# Lipoprotein (BP0793), Bordetella pertussis

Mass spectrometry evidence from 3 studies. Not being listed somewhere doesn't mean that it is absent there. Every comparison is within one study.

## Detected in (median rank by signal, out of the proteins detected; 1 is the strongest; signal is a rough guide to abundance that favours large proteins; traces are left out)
- cultured cells [rank 940 of 1900 (2 studies, 780 to 1100)]

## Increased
- Bordetella pertussis Tohama I cultured in Steiner-Scholte medium; iron-depleted vs iron-replete medium, wild type: quantified only in WT iron-depleted (n=4)
- Bordetella pertussis Tohama I cultured in Steiner-Scholte medium; iron-depleted vs iron-replete medium, hfq mutant: quantified only in hfq mutant iron-depleted (n=4)

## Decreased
- Bordetella pertussis Tohama I cultured in Steiner-Scholte medium; hfq deletion vs wild type, both in iron-depleted medium: 3.6× (n=4)